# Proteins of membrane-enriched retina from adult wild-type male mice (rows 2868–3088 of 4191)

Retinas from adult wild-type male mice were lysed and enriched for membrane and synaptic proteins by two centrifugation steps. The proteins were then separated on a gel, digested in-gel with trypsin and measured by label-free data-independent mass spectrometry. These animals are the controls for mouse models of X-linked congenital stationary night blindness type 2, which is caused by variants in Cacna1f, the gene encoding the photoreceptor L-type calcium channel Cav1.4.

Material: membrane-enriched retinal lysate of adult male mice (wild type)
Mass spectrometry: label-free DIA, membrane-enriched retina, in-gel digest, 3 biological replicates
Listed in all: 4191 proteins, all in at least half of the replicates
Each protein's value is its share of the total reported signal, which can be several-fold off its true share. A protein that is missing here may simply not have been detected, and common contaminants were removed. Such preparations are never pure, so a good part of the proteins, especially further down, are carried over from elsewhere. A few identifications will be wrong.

gene,protein name,amount (ppm),usual location
Prkd1,Serine/threonine-protein kinase D1,33,cytoplasm and cell membrane
Cwc22,Pre-mRNA-splicing factor CWC22 homolog,33,nucleus
Arfgef3,Brefeldin A-inhibited guanine nucleotide-exchange protein 3,33,cytoplasmic vesicle and secretory vesicle
Neurl4,Neuralized-like protein 4,33,cytoplasm and cytoskeleton
Ap3s2,AP-3 complex subunit sigma-2,33,Golgi and cytoplasmic vesicle membrane
Shank1,SH3 and multiple ankyrin repeat domains protein 1,33,cytoplasm and synapse
Daam1,Disheveled-associated activator of morphogenesis 1,33,cytoplasm and cytoskeleton
Lingo1,Leucine-rich repeat and immunoglobulin-like domain-containing nogo receptor-interacting protein 1,33,cell membrane
Eif2b4,Translation initiation factor eIF2B subunit delta,33,cytoplasm and cytosol
Glb1,Beta-galactosidase,33,lysosome
Atp13a3,Polyamine-transporting ATPase 13A3,33,recycling endosome membrane and early endosome membrane
Tmed2,Transmembrane emp24 domain-containing protein 2,33,cytoplasmic vesicle membrane and cytoplasmic vesicle
Amer2,APC membrane recruitment protein 2,33,cell membrane
Rhbdd2,Rhomboid domain-containing protein 2,33,Golgi
Polg2,DNA polymerase subunit gamma-2,33,mitochondrion
Cacnb2,Voltage-dependent L-type calcium channel subunit beta-2,33,cell membrane and sarcolemma
Aip,AH receptor-interacting protein,33,cytoplasm
Mfsd6,Major facilitator superfamily domain-containing protein 6,33,membrane
Tnrc6b,Trinucleotide repeat-containing gene 6B protein,33,cytoplasm and p-body
Letm2,"LETM1 domain-containing protein LETM2, mitochondrial",33,mitochondrion
Snx32,Sorting nexin-32,33,
Pgm3,Phosphoacetylglucosamine mutase,33,
Slc4a5,Electrogenic sodium bicarbonate cotransporter 4,33,apical cell membrane and basolateral cell membrane
Cav1,Caveolin-1,33,Golgi and cell membrane
Yif1b,Protein YIF1B,33,endoplasmic reticulum and Golgi
Tdrd7,Tudor domain-containing protein 7,33,cytoplasm
Abcd1,ATP-binding cassette sub-family D member 1,33,peroxisome and mitochondrion
Pmm1,Phosphomannomutase 1,33,cytoplasm
Hdgf,Hepatoma-derived growth factor,33,nucleus and cytoplasm
Tk2,"Thymidine kinase 2, mitochondrial",32,mitochondrion
Plxna4,Plexin-A4,32,cell membrane
Pygl,"Glycogen phosphorylase, liver form",32,cytoplasm and cytosol
Cdk11b,Cyclin-dependent kinase 11B,32,
Dguok,"Deoxyguanosine kinase, mitochondrial",32,mitochondrion and cytoplasm
Heatr5b,HEAT repeat-containing protein 5B,32,cytoplasm and perinuclear region
Rock2,Rho-associated protein kinase 2,32,cytoplasm and cell membrane
Slc2a13,Proton myo-inositol cotransporter,32,cell membrane
Il1r1,Interleukin-1 receptor type 1,32,membrane and cell membrane
Fap,Prolyl endopeptidase FAP,32,cell surface and cell membrane
Ctsa,Lysosomal protective protein,32,lysosome
Camk1d,Calcium/calmodulin-dependent protein kinase type 1D,32,cytoplasm and nucleus
Hectd1,E3 ubiquitin-protein ligase HECTD1,32,
Cdk9,Cyclin-dependent kinase 9,32,nucleus and cytoplasm
Mark3,MAP/microtubule affinity-regulating kinase 3,32,cell membrane and cell projection
Atpaf1,ATP synthase mitochondrial F1 complex assembly factor 1,32,mitochondrion
Mib2,E3 ubiquitin-protein ligase MIB2,32,cytoplasm and endosome
Supt6h,Transcription elongation factor SPT6,32,nucleus
Ubap2,Ubiquitin-associated protein 2,32,nucleus and chromosome
Rmnd5a,E3 ubiquitin-protein ligase RMND5A,32,nucleus and nucleoplasm
Cntrob,Centrobin,32,cytoplasm and cytoskeleton
Rpa1,Replication protein A 70 kDa DNA-binding subunit,32,nucleus and pml body
Nckipsd,NCK-interacting protein with SH3 domain,32,nucleus
Insyn2a,Inhibitory synaptic factor 2A,32,postsynaptic density
Alg1,Chitobiosyldiphosphodolichol beta-mannosyltransferase,32,endoplasmic reticulum
Nphp1,Nephrocystin-1,32,cell junction and adherens junction
Hdhd2,Haloacid dehalogenase-like hydrolase domain-containing protein 2,32,
Fah,Fumarylacetoacetase,32,
Gramd1a,Protein Aster-A,32,endoplasmic reticulum and cell membrane
Sema7a,Semaphorin-7A,32,cell membrane
Wasl,Actin nucleation-promoting factor WASL,32,cytoplasm and cytoskeleton
Cacng3,Voltage-dependent calcium channel gamma-3 subunit,32,membrane
Ppp1r12c,Protein phosphatase 1 regulatory subunit 12C,32,cytoplasm and cytoskeleton
Mrps9,Small ribosomal subunit protein uS9m,32,mitochondrion
Plcb1,"1-phosphatidylinositol 4,5-bisphosphate phosphodiesterase beta-1",32,nucleus and cytoplasm
Sgsm1,Small G protein signaling modulator 1,32,Golgi and cytoplasm
Dnajb1,DnaJ homolog subfamily B member 1,32,cytoplasm and nucleus
Acp2,Lysosomal acid phosphatase,32,lysosome
Kcnh2,Voltage-gated inwardly rectifying potassium channel KCNH2,32,cell membrane
Fads1,Acyl-CoA (8-3)-desaturase,32,endoplasmic reticulum and mitochondrion
Tnpo2,Transportin-2,32,cytoplasm and nucleus
Mrpl19,Large ribosomal subunit protein bL19m,32,mitochondrion
Znf638,Zinc finger protein 638,32,nucleus
Wdr18,WD repeat-containing protein 18,31,nucleus and nucleolus
Exosc4,Exosome complex component RRP41,31,cytoplasm and nucleus
Ccdc126,Coiled-coil domain-containing protein 126,31,secreted
Tmem108,Transmembrane protein 108,31,membrane and postsynaptic density
Ubtf,Nucleolar transcription factor 1,31,nucleus and nucleolus
Fam20b,Glycosaminoglycan xylosylkinase,31,Golgi
Uvrag,UV radiation resistance-associated protein,31,late endosome and lysosome
Shank2,SH3 and multiple ankyrin repeat domains protein 2,31,apical cell membrane and cytoplasm
Pigo,"GPI ethanolamine phosphate transferase 3, catalytic subunit",31,endoplasmic reticulum
Washc4,WASH complex subunit 4,31,early endosome
Rims2,Regulating synaptic membrane exocytosis protein 2,31,synapse and synaptosome
Abhd14b,Putative protein-lysine deacylase ABHD14B,31,cytoplasm and nucleus
Ptprg,Receptor-type tyrosine-protein phosphatase gamma,31,membrane
Flii,Protein flightless-1 homolog,31,nucleus and cytoplasm
Galm,Galactose mutarotase,31,cytoplasm
Exosc10,Exosome complex component 10,31,cytoplasm and nucleus
Npr2,Atrial natriuretic peptide receptor 2,31,cell membrane
Rbsn,Rabenosyn-5,31,cell membrane and early endosome membrane
Guf1,"Translation factor Guf1, mitochondrial",31,mitochondrion
Kmt2d,Histone-lysine N-methyltransferase 2D,31,nucleus
Zw10,Centromere/kinetochore protein zw10 homolog,31,cytoplasm and endoplasmic reticulum
Cd81,CD81 antigen,31,cell membrane and basolateral cell membrane
Hcn2,Potassium/sodium hyperpolarization-activated cyclic nucleotide-gated channel 2,31,cell membrane
Atp6v0a2,V-type proton ATPase 116 kDa subunit a 2,31,cell membrane and endosome membrane
Ptpro,Receptor-type tyrosine-protein phosphatase O,31,membrane
Wdr43,WD repeat-containing protein 43,31,nucleus and nucleolus
Vrk3,Serine/threonine-protein kinase VRK3,31,nucleus and cytoplasm
Bmpr2,Bone morphogenetic protein receptor type-2,31,cell membrane
Adam10,Disintegrin and metalloproteinase domain-containing protein 10,31,cell membrane and Golgi
Aaas,Aladin,31,nucleus and nuclear pore complex
Pde8b,"High affinity cAMP-specific and IBMX-insensitive 3',5'-cyclic phosphodiesterase 8B",31,
Rhoc,Rho-related GTP-binding protein RhoC,31,cell membrane and cleavage furrow
Chdh,"Choline dehydrogenase, mitochondrial",31,mitochondrion
Lypla2,Acyl-protein thioesterase 2,31,cytoplasm
Sorbs1,Sorbin and SH3 domain-containing protein 1,31,cell junction and adherens junction
Gatd1,Glutamine amidotransferase-like class 1 domain-containing protein 1,31,secreted and early endosome
Ggcx,Vitamin K-dependent gamma-carboxylase,31,endoplasmic reticulum
Hspb1,Heat shock protein beta-1,31,cytoplasm and nucleus
Agrn,Agrin,31,synapse and cell membrane
Yipf5,Protein YIPF5,31,Golgi and cytoplasmic vesicle
Virma,Protein virilizer homolog,31,nucleus and nucleoplasm
Capn1,Calpain-1 catalytic subunit,31,cytoplasm and cell membrane
Alk,ALK tyrosine kinase receptor,31,cell membrane
Lca5,Lebercilin,31,cytoplasm and cytoskeleton
Cpne7,Copine-7,30,cytoplasm and nucleus
Csnk1g1,Casein kinase I isoform gamma-1,30,cytoplasm
H2az1/H2az2,Histone H2A.Z,30,nucleus and chromosome
Ptpre,Receptor-type tyrosine-protein phosphatase epsilon,30,cell membrane and cytoplasm
Gabrg2,Gamma-aminobutyric acid receptor subunit gamma-2,30,postsynaptic cell membrane and cell membrane
Ndufaf3,NADH dehydrogenase [ubiquinone] 1 alpha subcomplex assembly factor 3,30,nucleus and mitochondrion
Syt3,Synaptotagmin-3,30,cell membrane and cytoplasmic vesicle
Tmem63c,Osmosensitive cation channel TMEM63C,30,endoplasmic reticulum and cell membrane
Pbxip1,Pre-B-cell leukemia transcription factor-interacting protein 1,30,cytoplasm and cytoskeleton
Kpna4,Importin subunit alpha-3,30,cytoplasm and nucleus
Sirt2,NAD-dependent protein deacetylase sirtuin-2,30,nucleus and cytoplasm
Mrpl9,Large ribosomal subunit protein bL9m,30,mitochondrion
Slc22a8,Organic anion transporter 3,30,basolateral cell membrane
Pank4,4'-phosphopantetheine phosphatase,30,cytoplasm
Gns,N-acetylglucosamine-6-sulfatase,30,lysosome
Cnbp,CCHC-type zinc finger nucleic acid binding protein,30,nucleus and cytoplasm
Pon3,Serum paraoxonase/lactonase 3,30,secreted and extracellular space
Slc25a51,Mitochondrial nicotinamide adenine dinucleotide transporter SLC25A51,30,mitochondrion
Clip2,CAP-Gly domain-containing linker protein 2,30,cytoplasm and cytoskeleton
Ccz1,Vacuolar fusion protein CCZ1 homolog,30,lysosome
Pcmt1,Protein-L-isoaspartate(D-aspartate) O-methyltransferase,30,cytoplasm and cytosol
Gstt1,Glutathione S-transferase theta-1,30,cytoplasm and nucleus
Srpra,Signal recognition particle receptor subunit alpha,30,endoplasmic reticulum
Sipa1l2,Signal-induced proliferation-associated 1-like protein 2,30,
Mpp3,MAGUK p55 subfamily member 3,30,apical cell membrane and cell membrane
Ehd4,EH domain-containing protein 4,30,early endosome membrane and recycling endosome membrane
Fam171a2,Protein FAM171A2,30,membrane
Smg7,Nonsense-mediated mRNA decay factor SMG7,30,cytoplasm and nucleus
Alad,Delta-aminolevulinic acid dehydratase,30,cytoplasm and cytosol
Sema4a,Semaphorin-4A,30,cell membrane
Crat,Carnitine O-acetyltransferase,30,endoplasmic reticulum and peroxisome
Tex264,Testis-expressed protein 264 homolog,30,endoplasmic reticulum and cytoplasmic vesicle
Cab39,Calcium-binding protein 39,30,cytoplasm
Anapc4,Anaphase-promoting complex subunit 4,30,nucleus
Dna2,DNA replication ATP-dependent helicase/nuclease DNA2,30,nucleus and mitochondrion
Sez6,Seizure protein 6,30,cell membrane and cell projection
Sbf2,Myotubularin-related protein 13,30,cytoplasm and perinuclear region
Brsk2,Serine/threonine-protein kinase BRSK2,30,cytoplasm and cytoskeleton
Sirt5,"NAD-dependent protein deacylase sirtuin-5, mitochondrial",30,mitochondrion and cytoplasm
Yme1l1,ATP-dependent zinc metalloprotease YME1L1,30,mitochondrion
Tcaf1,TRPM8 channel-associated factor 1,30,cell membrane
Mettl16,RNA N(6)-adenosine-methyltransferase METTL16,30,nucleus and cytoplasm
Igf2bp2,Insulin-like growth factor 2 mRNA-binding protein 2,30,nucleus and cytoplasm
Lrrc8c,Volume-regulated anion channel subunit LRRC8C,30,cell membrane and endoplasmic reticulum
Kif1b,Kinesin-like protein KIF1B,30,cytoplasm and cytoskeleton
Lrfn3,Leucine-rich repeat and fibronectin type-III domain-containing protein 3,30,cell membrane and cell projection
Ube2d3/Ube2d2,Ubiquitin-conjugating enzyme E2 D3,30,cell membrane and endosome membrane
Trim67,Tripartite motif-containing protein 67,30,cytoplasm and cytoskeleton
Galk1,Galactokinase,29,
Ppwd1,Peptidylprolyl isomerase domain and WD repeat-containing protein 1,29,nucleus
Sugt1,Protein SGT1 homolog,29,cytoplasm and nucleus
Fads2,Acyl-CoA 6-desaturase,29,endoplasmic reticulum
Znf346,Zinc finger protein 346,29,nucleus and nucleolus
Kcnc2,Voltage-gated potassium channel KCNC2,29,cell membrane and membrane
Dcaf8,DDB1- and CUL4-associated factor 8,29,nucleus and cytoplasm
Mylk,"Myosin light chain kinase, smooth muscle",29,cytoplasm and cell projection
Atg2b,Autophagy-related protein 2 homolog B,29,preautophagosomal structure membrane and lipid droplet
Galnt17,Polypeptide N-acetylgalactosaminyltransferase 17,29,Golgi
Brsk1,Serine/threonine-protein kinase BRSK1,29,cytoplasm and nucleus
Xrn1,5'-3' exoribonuclease 1,29,cytoplasm
Ube4b,Ubiquitin conjugation factor E4 B,29,cytoplasm and nucleus
Timm22,Mitochondrial import inner membrane translocase subunit Tim22,29,mitochondrion
Faf1,FAS-associated factor 1,29,nucleus
Abhd13,Protein ABHD13,29,membrane
Pla2r1,Secretory phospholipase A2 receptor,29,cell membrane and secreted
Tmem14c,Transmembrane protein 14C,29,mitochondrion
Nepro,Nucleolus and neural progenitor protein,29,nucleus and nucleolus
Edc3,Enhancer of mRNA-decapping protein 3,29,cytoplasm and p-body
Eml4,Echinoderm microtubule-associated protein-like 4,29,cytoplasm and cytoskeleton
Dido1,Death-inducer obliterator 1,29,cytoplasm and nucleus
Adgrv1,Adhesion G-protein coupled receptor V1,29,cell membrane and cell projection
Rbbp6,E3 ubiquitin-protein ligase RBBP6,29,nucleus and nucleolus
Tmem106b,Transmembrane protein 106B,29,late endosome membrane and lysosome
Ttr,Transthyretin,29,secreted
Get1,Guided entry of tail-anchored proteins factor 1,29,endoplasmic reticulum
Pars2,"Probable proline--tRNA ligase, mitochondrial",29,mitochondrion
Ano8,Anoctamin-8,29,cell membrane
Pold1,DNA polymerase delta catalytic subunit,29,nucleus
Gulo,L-gulonolactone oxidase,29,microsome membrane and endoplasmic reticulum
Mapk8ip3,C-Jun-amino-terminal kinase-interacting protein 3,29,cytoplasm and Golgi
Inpp1,Inositol polyphosphate 1-phosphatase,29,
Rbm42,RNA-binding protein 42,29,nucleus and cytoplasm
Arhgap21,Rho GTPase-activating protein 21,29,Golgi and cell junction
Exoc2,Exocyst complex component 2,29,midbody and midbody ring
Gtf3c4,General transcription factor 3C polypeptide 4,29,nucleus
Frmd4a,FERM domain-containing protein 4A,29,cytoplasm and cytoskeleton
Dip2a,Disco-interacting protein 2 homolog A,29,cell membrane and mitochondrion
Usp47,Ubiquitin carboxyl-terminal hydrolase 47,29,cytoplasm
Brox,BRO1 domain-containing protein BROX,29,nucleus
Poldip2,Polymerase delta-interacting protein 2,29,mitochondrion and nucleus
Acyp1,Acylphosphatase-1,29,
Asrgl1,Isoaspartyl peptidase/L-asparaginase,29,cytoplasm
Hax1,HCLS1-associated protein X-1,29,mitochondrion and endoplasmic reticulum
Bnip3,BCL2/adenovirus E1B 19 kDa protein-interacting protein 3,29,mitochondrion
Nxf1,Nuclear RNA export factor 1,29,nucleus and nucleoplasm
Mark4,MAP/microtubule affinity-regulating kinase 4,29,cytoplasm and cytoskeleton
Arhgef12,Rho guanine nucleotide exchange factor 12,29,cytoplasm and membrane
Suclg2,"Succinate--CoA ligase [GDP-forming] subunit beta, mitochondrial",29,mitochondrion
Akap9,A-kinase anchor protein 9,29,Golgi and cytoplasm
Hid1,Protein HID1,29,cytoplasm and Golgi
Mrs2,"Magnesium transporter MRS2 homolog, mitochondrial",29,mitochondrion
Ccny,Cyclin-Y,29,cell membrane
Snx5,Sorting nexin-5,29,endosome and early endosome
Ift122,Intraflagellar transport protein 122 homolog,29,cell projection and cilium
Gpr162,Probable G-protein coupled receptor 162,29,cell membrane